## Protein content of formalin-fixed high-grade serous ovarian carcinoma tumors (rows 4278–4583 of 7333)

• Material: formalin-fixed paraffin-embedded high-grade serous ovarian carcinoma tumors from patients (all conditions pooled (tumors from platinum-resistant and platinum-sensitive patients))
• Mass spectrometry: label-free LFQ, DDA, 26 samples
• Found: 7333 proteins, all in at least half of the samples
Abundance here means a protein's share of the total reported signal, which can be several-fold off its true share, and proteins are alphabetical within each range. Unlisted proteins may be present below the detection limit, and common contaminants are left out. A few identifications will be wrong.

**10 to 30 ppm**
Acylphosphatase-1 (ACYP1) [P07311]; ATPase family gene 2 protein homolog A (AFG2A) [Q8NB90]; AP-1 complex subunit gamma-like 2 (AP1G2) [O75843]; Apolipoprotein L1 (APOL1) [O14791]; Armadillo repeat-containing protein 6 (ARMC6) [Q6NXE6]; Attractin (ATRN) [O75882]; Ataxin-7-like protein 3B (ATXN7L3B) [Q96GX2]; 2-oxoisovalerate dehydrogenase subunit beta, mitochondrial (BCKDHB) [P21953].
Biogenesis of lysosome-related organelles complex 1 subunit 1 (BLOC1S1) [P78537]; Biogenesis of lysosome-related organelles complex 1 subunit 2 (BLOC1S2) [Q6QNY1]; ADP-ribosyl cyclase/cyclic ADP-ribose hydrolase 2 (BST1) [Q10588]; Uncharacterized protein C6orf132 (C6orf132) [Q5T0Z8]; 3-oxoacyl-[acyl-carrier-protein] reductase (CBR4) [Q8N4T8]; Coiled-coil domain-containing protein 86 (CCDC86) [Q9H6F5]; CD5 antigen-like (CD5L) [O43866]; Centromere protein C (CENPC) [Q03188].
Chromodomain-helicase-DNA-binding protein 1-like (CHD1L) [Q86WJ1]; Calcium and integrin-binding protein 1 (CIB1) [Q99828]; Cip1-interacting zinc finger protein (CIZ1) [Q9ULV3]; Coilin (COIL) [P38432]; Collagen alpha-1(XV) chain (COL15A1) [P39059]; Carboxypeptidase D (CPD) [O75976]; Probable ATP-dependent RNA helicase DDX49 (DDX49) [Q9Y6V7]; Decreased expression in renal and prostate cancer protein (DERPC) [P0CG12].
Deoxyhypusine synthase (DHPS) [P49366]; Dehydrogenase/reductase SDR family member 7B (DHRS7B) [Q6IAN0]; Endoribonuclease Dicer (DICER1) [Q9UPY3]; Segment polarity protein dishevelled homolog DVL-2 (DVL2) [O14641]; Nondiscriminating glutamyl-tRNA synthetase EARS2, mitochondrial (EARS2) [Q5JPH6]; Eukaryotic translation initiation factor 4E-binding protein 2 (EIF4EBP2) [Q13542]; Elongator complex protein 2 (ELP2) [Q6IA86]; Echinoderm microtubule-associated protein-like 1 (EML1) [O00423].
Endoplasmic reticulum aminopeptidase 2 (ERAP2) [Q6P179]; Erbin (ERBIN) [Q96RT1]; F-BAR domain only protein 2 (FCHO2) [Q0JRZ9]; N-acetylgalactosamine-6-sulfatase (GALNS) [P34059]; Growth factor receptor-bound protein 7 (GRB7) [Q14451]; HIG1 domain family member 2A, mitochondrial (HIGD2A) [Q9BW72]; Immunoglobulin heavy variable 1-2 (IGHV1-2) [P23083]; Integrator complex subunit 6 (INTS6) [Q9UL03].
Protein jagunal homolog 1 (JAGN1) [Q8N5M9]; Lysine-specific demethylase 5C (KDM5C) [P41229]; Kelch-like protein 14 (KLHL14) [Q9P2G3]; Serine beta-lactamase-like protein LACTB, mitochondrial (LACTB) [P83111]; Lymphocyte cytosolic protein 2 (LCP2) [Q13094]; RNA polymerase-associated protein LEO1 (LEO1) [Q8WVC0]; Leucine-rich repeat and WD repeat-containing protein 1 (LRWD1) [Q9UFC0]; MAP kinase-activating death domain protein (MADD) [Q8WXG6].
Calcium uptake protein 2, mitochondrial (MICU2) [Q8IYU8]; Mitotic interactor and substrate of PLK1 (MISP) [Q8IVT2]; Large ribosomal subunit protein bL27m (MRPL27) [Q9P0M9]; Large ribosomal subunit protein bL32m (MRPL32) [Q9BYC8]; Mitochondrial amidoxime-reducing component 1 (MTARC1) [Q5VT66]; NADH dehydrogenase [ubiquinone] 1 alpha subcomplex subunit 11 (NDUFA11) [Q86Y39]; NADH dehydrogenase [ubiquinone] 1 beta subcomplex subunit 7 (NDUFB7) [P17568]; 28S rRNA (cytosine-C(5))-methyltransferase (NSUN5) [Q96P11].
N-terminal Xaa-Pro-Lys N-methyltransferase 1 (NTMT1) [Q9BV86]; Proteasomal ATPase-associated factor 1 (PAAF1) [Q9BRP4]; Presenilin-associated rhomboid-like protein, mitochondrial (PARL) [Q9H300]; Polyhomeotic-like protein 3 (PHC3) [Q8NDX5]; Phosphorylase b kinase regulatory subunit beta (PHKB) [Q93100]; GPI-anchor transamidase (PIGK) [Q92643]; Phosphatidylinositol 3-kinase regulatory subunit alpha (PIK3R1) [P27986]; DNA-directed RNA polymerase II subunit RPB11-a (POLR2J/POLR2J2/POLR2J3) [P52435].
Protein phosphatase 1 regulatory subunit 1B (PPP1R1B) [Q9UD71]; Serine/threonine-protein phosphatase 2A 56 kDa regulatory subunit alpha isoform (PPP2R5A) [Q15172]; Protein PRRC2B (PRRC2B) [Q5JSZ5]; CapZ-interacting protein (RCSD1) [Q6JBY9]; Proto-oncogene c-Rel (REL) [Q04864]; Ribosomal protein uL24-like (RPL26L1) [Q9UNX3]; Ribosomal protein S6 kinase alpha-1 (RPS6KA1) [Q15418]; Ras-responsive element-binding protein 1 (RREB1) [Q92766].
RRP15-like protein (RRP15) [Q9Y3B9]; Short coiled-coil protein (SCOC) [Q9UIL1]; Protein SDA1 homolog (SDAD1) [Q9NVU7]; SH3 domain-binding protein 5 (SH3BP5) [O60239]; Tyrosine-protein phosphatase non-receptor type substrate 1 (SIRPA/SIRPB1) [P78324]; NAD-dependent protein deacetylase sirtuin-2 (SIRT2) [Q8IXJ6]; Monocarboxylate transporter 1 (SLC16A1) [P53985]; Sorting nexin-8 (SNX8) [Q9Y5X2].
Son of sevenless homolog 1 (SOS1) [Q07889]; Transcription factor Sp1 (SP1) [P08047]; Cohesin subunit SA-1 (STAG1) [Q8WVM7]; Serine/threonine-protein kinase 38 (STK38) [Q15208]; Transforming acidic coiled-coil-containing protein 3 (TACC3) [Q9Y6A5]; Transcription initiation factor TFIID subunit 4 (TAF4) [O00268]; Serine/threonine-protein kinase TAO3 (TAOK3) [Q9H2K8]; TBC1 domain family member 13 (TBC1D13) [Q9NVG8].
TBC1 domain family member 23 (TBC1D23) [Q9NUY8]; Mitochondrial import inner membrane translocase subunit Tim29 (TIMM29) [Q9BSF4]; Tight junction protein ZO-3 (TJP3) [O95049]; Transmembrane protein 256 (TMEM256) [Q8N2U0]; EKC/KEOPS complex subunit TPRKB (TPRKB) [Q9Y3C4]; Tumor necrosis factor receptor type 1-associated DEATH domain protein (TRADD) [Q15628]; Tuberin (TSC2) [P49815]; tRNA-splicing endonuclease subunit Sen2 (TSEN2) [Q8NCE0].
Gamma-tubulin complex component 3 (TUBGCP3) [Q96CW5]; Ubiquitin carboxyl-terminal hydrolase 11 (USP11) [P51784]; Intermembrane lipid transfer protein VPS13D (VPS13D) [Q5THJ4]; Tryptophan--tRNA ligase, mitochondrial (WARS2) [Q9UGM6]; WASH complex subunit 3 (WASHC3) [Q9Y3C0]; tRNA (guanine-N(7)-)-methyltransferase non-catalytic subunit WDR4 (WDR4) [P57081]; WD repeat-containing protein 87 (WDR87) [Q6ZQQ6]; Zinc finger C3HC-type protein 1 (ZC3HC1) [Q86WB0].

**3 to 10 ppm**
Lysophosphatidic acid phosphatase type 6 (ACP6) [Q9NPH0]; Acylphosphatase-2 (ACYP2) [P14621]; Beta-adducin (ADD2) [P35612]; Actin filament-associated protein 1 (AFAP1) [Q8N556]; A-kinase anchor protein 1, mitochondrial (AKAP1) [Q92667]; Proline-rich AKT1 substrate 1 (AKT1S1) [Q96B36]; N-acetylglucosamine-6-phosphate deacetylase (AMDHD2) [Q9Y303]; Ankyrin repeat domain-containing protein 13A (ANKRD13A) [Q8IZ07]; Ankyrin repeat and SAM domain-containing protein 1A (ANKS1A) [Q92625]; tRNA endonuclease ANKZF1 (ANKZF1) [Q9H8Y5]; Anoctamin-6 (ANO6) [Q4KMQ2]; Rho guanine nucleotide exchange factor 5 (ARHGEF5) [Q12774]; Armadillo repeat-containing X-linked protein 2 (ARMCX2) [Q7L311]; Serine-protein kinase ATM (ATM) [Q13315]; B-cell lymphoma/leukemia 10 (BCL10) [O95999]; Bcl-2-like protein 1 (BCL2L1) [Q07817]; Breakpoint cluster region protein (BCR) [P11274]; Protein bicaudal D homolog 2 (BICD2) [Q8TD16]; Biogenesis of lysosome-related organelles complex 1 subunit 4 (BLOC1S4) [Q9NUP1]; BLOC-1-related complex subunit 7 (BORCS7) [Q96B45]; Cathelicidin antimicrobial peptide (CAMP) [P49913]; Caskin-2 (CASKIN2) [Q8WXE0]; Coiled-coil domain-containing protein 8 (CCDC8) [Q9H0W5]; Cyclin-T1 (CCNT1) [O60563]; Membrane cofactor protein (CD46) [P15529]; Cyclin-dependent kinase 2-associated protein 1 (CDK2AP1/CDK2AP2) [O14519]; Cyclin-dependent kinase 7 (CDK7) [P50613]; CDKN2AIP N-terminal-like protein (CDKN2AIPNL) [Q96HQ2].
Chromodomain Y-like protein (CDYL) [Q9Y232]; CCAAT/enhancer-binding protein beta (CEBPB) [P17676]; Centrosomal protein of 41 kDa (CEP41) [Q9BYV8]; Complement factor D (CFD) [P00746]; Craniofacial development protein 1 (CFDP1) [Q9UEE9]; Choline/ethanolamine kinase (CHKB) [Q9Y259]; Neural cell adhesion molecule L1-like protein (CHL1) [O00533]; Cytosolic iron-sulfur assembly component 3 (CIAO3) [Q9H6Q4]; C-type lectin domain family 11 member A (CLEC11A) [Q9Y240]; Calmegin (CLGN) [O14967]; CAP-Gly domain-containing linker protein 2 (CLIP2) [Q9UDT6]; Metal transporter CNNM3 (CNNM3) [Q8NE01]; Protein canopy homolog 4 (CNPY4) [Q8N129]; Mast cell carboxypeptidase A (CPA3) [P15088]; Protein disulfide isomerase CRELD2 (CRELD2) [Q6UXH1]; Quinone oxidoreductase-like protein 1 (CRYZL1) [O95825]; Coxsackievirus and adenovirus receptor (CXADR) [P78310]; Lanosterol 14-alpha demethylase (CYP51A1) [Q16850]; Dynactin subunit 5 (DCTN5) [Q9BTE1]; Deoxyguanosine kinase, mitochondrial (DGUOK) [Q16854]; Dihydroorotate dehydrogenase (quinone), mitochondrial (DHODH) [Q02127]; Dynamin-1 (DNM1) [Q05193]; Dihydropyrimidinase-related protein 4 (DPYSL4) [O14531]; Segment polarity protein dishevelled homolog DVL-3 (DVL3) [Q92997]; ER membrane protein complex subunit 3 (EMC3) [Q9P0I2]; Ephrin type-B receptor 3 (EPHB3) [P54753]; Protein FAM114A2 (FAM114A2) [Q9NRY5]; F-box only protein 6 (FBXO6) [Q9NRD1].
Peptidyl-prolyl cis-trans isomerase FKBP7 (FKBP7) [Q9Y680]; Focadhesin (FOCAD) [Q5VW36]; FAD-dependent oxidoreductase domain-containing protein 1 (FOXRED1) [Q96CU9]; Gamma-aminobutyric acid receptor-associated protein-like 2 (GABARAPL2) [P60520]; N-acetylgalactosamine kinase (GALK2) [Q01415]; GRIP and coiled-coil domain-containing protein 2 (GCC2) [Q8IWJ2]; GDP-D-glucose phosphorylase 1 (GDPGP1) [Q6ZNW5]; Gem-associated protein 2 (GEMIN2) [O14893]; Alpha-galactosidase A (GLA) [P06280]; Glycine dehydrogenase (decarboxylating), mitochondrial (GLDC) [P23378]; Guanine nucleotide-binding protein G(i) subunit alpha-1 (GNAI1) [P63096]; Vesicle transport protein GOT1B (GOLT1B) [Q9Y3E0]; Putative GTP-binding protein 6 (GTPBP6) [O43824]; Hyaluronan and proteoglycan link protein 3 (HAPLN3) [Q96S86]; Holocytochrome c-type synthase (HCCS) [P53701]; Haloacid dehalogenase-like hydrolase domain-containing protein 2 (HDHD2) [Q9H0R4]; Hypoxia-inducible factor 1-alpha inhibitor (HIF1AN) [Q9NWT6]; HLA class II histocompatibility antigen, DM beta chain (HLA-DMB) [P28068]; High mobility group protein 20A (HMG20A) [Q9NP66]; Homer protein homolog 3 (HOMER3) [Q9NSC5]; Protein Hook homolog 2 (HOOK2) [Q96ED9]; Serine protease HTRA1 (HTRA1) [Q92743]; Intraflagellar transport protein 25 homolog (IFT25) [Q9Y547]; Immunoglobulin heavy variable 1-69 (IGHV1-69) [P01742]; Immunoglobulin kappa variable 2-24 (IGKV2-24/IGKV2D-24) [A0A0C4DH68]; NF-kappa-B essential modulator (IKBKG) [Q9Y6K9]; Interleukin-18 (IL18) [Q14116]; Inosine-5'-monophosphate dehydrogenase 1 (IMPDH1) [P20839].
Immortalization up-regulated protein (IMUP) [Q9GZP8]; Inner centromere protein (INCENP) [Q9NQS7]; Inositol 1,4,5-triphosphate receptor associated 1 (IRAG1) [Q9Y6F6]; Intersectin-2 (ITSN2) [Q9NZM3]; Influenza virus NS1A-binding protein (IVNS1ABP) [Q9Y6Y0]; Kinesin-like protein KIF20A (KIF20A) [O95235]; Kinesin-like protein KIF21A (KIF21A) [Q7Z4S6]; Kinesin-like protein KIF22 (KIF22) [Q14807]; LIM domain-containing protein 1 (LIMD1) [Q9UGP4]; Leiomodin-1 (LMOD1) [P29536]; Leucine-rich repeat-containing protein 20 (LRRC20) [Q8TCA0]; U6 snRNA-associated Sm-like protein LSm1 (LSM1) [O15116]; LYR motif-containing protein 4 (LYRM4) [Q9HD34]; Alpha-mannosidase 2C1 (MAN2C1) [Q9NTJ4]; Protein max (MAX) [P61244]; Methyl-CpG-binding domain protein 1 (MBD1) [Q9UIS9]; Malonyl-CoA decarboxylase, mitochondrial (MLYCD) [O95822]; Methylmalonic aciduria type A protein, mitochondrial (MMAA) [Q8IVH4]; ATPase MORC2 (MORC2) [Q9Y6X9]; Large ribosomal subunit protein uL18m (MRPL18) [Q9H0U6]; Large ribosomal subunit protein bL28m (MRPL28) [Q13084]; Large ribosomal subunit protein uL30m (MRPL30) [Q8TCC3]; Large ribosomal subunit protein mL48 (MRPL48) [Q96GC5]; Large ribosomal subunit protein mL55 (MRPL55) [Q7Z7F7]; Large ribosomal subunit protein mL62 (MRPL58) [Q14197]; Small ribosomal subunit protein uS12m (MRPS12) [O15235]; DNA mismatch repair protein Msh3 (MSH3) [P20585]; RNA-binding protein Musashi homolog 1 (MSI1) [O43347].
Mitochondrial fission regulator 1-like (MTFR1L) [Q9H019]; Mitochondrial transcription rescue factor 1 (MTRES1) [Q9P0P8]; Multivesicular body subunit 12A (MVB12A) [Q96EY5]; Unconventional myosin-Ig (MYO1G) [B0I1T2]; Neutrophil cytosol factor 1 (NCF1/NCF1C/NCF1B) [P14598]; Cytoplasmic protein NCK2 (NCK2) [O43639]; Nuclear distribution protein nudE homolog 1 (NDE1) [Q9NXR1]; Protein arginine methyltransferase NDUFAF7, mitochondrial (NDUFAF7) [Q7L592]; NADH dehydrogenase [ubiquinone] 1 beta subcomplex subunit 8, mitochondrial (NDUFB8) [O95169]; Neurofibromin (NF1) [P21359]; Nuclear transcription factor Y subunit alpha (NFYA) [P23511]; Nuclear transcription factor Y subunit beta (NFYB) [P25208]; Nucleolar protein 4-like (NOL4L) [Q96MY1]; Nuclear receptor subfamily 2 group C member 2 (NR2C2) [P49116]; 5-cytosine rRNA methyltransferase NSUN4 (NSUN4) [Q96CB9]; Deubiquitinase OTUD6B (OTUD6B) [Q8N6M0]; 3-oxoacyl-[acyl-carrier-protein] synthase, mitochondrial (OXSM) [Q9NWU1]; [Pyruvate dehydrogenase (acetyl-transferring)] kinase isozyme 3, mitochondrial (PDK3) [Q15120]; Peroxisomal targeting signal 1 receptor (PEX5) [P50542]; Phytanoyl-CoA dioxygenase domain-containing protein 1 (PHYHD1) [Q5SRE7]; Fibrocystin-L (PKHD1L1) [Q86WI1]; Plakophilin-1 (PKP1) [Q13835]; 1-phosphatidylinositol 4,5-bisphosphate phosphodiesterase beta-2 (PLCB2) [Q00722]; 1-phosphatidylinositol 4,5-bisphosphate phosphodiesterase delta-1 (PLCD1) [P51178]; Pleckstrin homology domain-containing family A member 2 (PLEKHA2) [Q9HB19]; Pleckstrin homology domain-containing family G member 3 (PLEKHG3) [A1L390]; DNA polymerase subunit gamma-1 (POLG) [P54098]; Serine/threonine-protein kinase D2 (PRKD2) [Q9BZL6].
Proteasome assembly chaperone 2 (PSMG2) [Q969U7]; Pituitary tumor-transforming gene 1 protein-interacting protein (PTTG1IP) [P53801]; Glutaminyl-peptide cyclotransferase-like protein (QPCTL) [Q9NXS2]; RNA guanine-N7 methyltransferase activating subunit (RAMAC) [Q9BTL3]; Ran-binding protein 9 (RANBP9) [Q96S59]; Ras GTPase-activating protein 1 (RASA1) [P20936]; Ras association domain-containing protein 7 (RASSF7) [Q02833]; RNA-binding protein 5 (RBM5) [P52756]; RCC1-like G exchanging factor-like protein (RCC1L) [Q96I51]; RAB7A-interacting MON1-CCZ1 complex subunit 1 (RIMOC1) [A6NDU8]; Ribonuclease H2 subunit C (RNASEH2C) [Q8TDP1]; RING-box protein 2 (RNF7) [Q9UBF6]; Reactive oxygen species modulator 1 (ROMO1) [P60602]; Splicing factor, arginine/serine-rich 19 (SCAF1) [Q9H7N4]; Semaphorin-4C (SEMA4C) [Q9C0C4]; Septin-1 (SEPTIN1) [Q8WYJ6]; Sideroflexin-2 (SFXN2) [Q96NB2]; Solute carrier family 12 member 9 (SLC12A9) [Q9BXP2]; Long-chain fatty acid transport protein 4 (SLC27A4) [Q6P1M0]; Solute carrier family 35 member E1 (SLC35E1) [Q96K37]; Stromal membrane-associated protein 1 (SMAP1) [Q8IYB5]; Stromal membrane-associated protein 2 (SMAP2) [Q8WU79]; Nonsense-mediated mRNA decay factor SMG8 (SMG8) [Q8ND04]; Maspardin (SPG21) [Q9NZD8]; Spectrin alpha chain, erythrocytic 1 (SPTA1) [P02549]; S1 RNA-binding domain-containing protein 1 (SRBD1) [Q8N5C6]; SLIT-ROBO Rho GTPase-activating protein 3 (SRGAP3) [O43295]; Signal recognition particle 19 kDa protein (SRP19) [P09132].
StAR-related lipid transfer protein 7, mitochondrial (STARD7) [Q9NQZ5]; Striatin-4 (STRN4) [Q9NRL3]; Syntaxin-binding protein 6 (STXBP6) [Q8NFX7]; Protein TASOR (TASOR) [Q9UK61]; TBC1 domain family member 4 (TBC1D4) [O60343]; Transcription factor 20 (TCF20) [Q9UGU0]; Transmembrane protein 119 (TMEM119) [Q4V9L6]; Transmembrane protein 41B (TMEM41B) [Q5BJD5]; TATA element modulatory factor (TMF1) [P82094]; Cellular tumor antigen p53 (TP53) [P04637]; Apoptosis-stimulating of p53 protein 2 (TP53BP2) [Q13625]; Trafficking protein particle complex subunit 5 (TRAPPC5) [Q8IUR0]; TSC22 domain family protein 1 (TSC22D1) [Q15714]; Gamma-taxilin (TXLNG) [Q9NUQ3]; UDP-N-acetylhexosamine pyrophosphorylase-like protein 1 (UAP1L1) [Q3KQV9]; Ubiquitin-associated domain-containing protein 2 (UBAC2) [Q8NBM4]; Ubiquitin-conjugating enzyme E2 G2 (UBE2G2) [P60604]; E3 ubiquitin-protein ligase UBR1 (UBR1) [Q8IWV7]; Protein unc-119 homolog B (UNC119B) [A6NIH7]; Regulator of nonsense transcripts 3B (UPF3B) [Q9BZI7]; Ubiquinol-cytochrome c reductase complex assembly factor 1 (UQCC1) [Q9NVA1]; Ubiquinol-cytochrome c reductase complex assembly factor 2 (UQCC2) [Q9BRT2]; Proto-oncogene vav (VAV1) [P15498]; Vam6/Vps39-like protein (VPS39) [Q96JC1]; tRNA (34-2'-O)-methyltransferase regulator WDR6 (WDR6) [Q9NNW5]; Serine/threonine-protein kinase WNK2 (WNK2) [Q9Y3S1]; Protein YIF1A (YIF1A) [O95070]; Protein YIPF5 (YIPF5) [Q969M3].
Threonylcarbamoyl-AMP synthase (YRDC) [Q86U90]; Palmitoyltransferase ZDHHC5 (ZDHHC5) [Q9C0B5]; Zinc finger TRAF-type-containing protein 1 (ZFTRAF1) [P0DTL6]; Zinc finger protein 318 (ZNF318) [Q5VUA4]; Zinc finger protein 593 (ZNF593) [O00488]; E3 ubiquitin-protein ligase ZNF598 (ZNF598) [Q86UK7].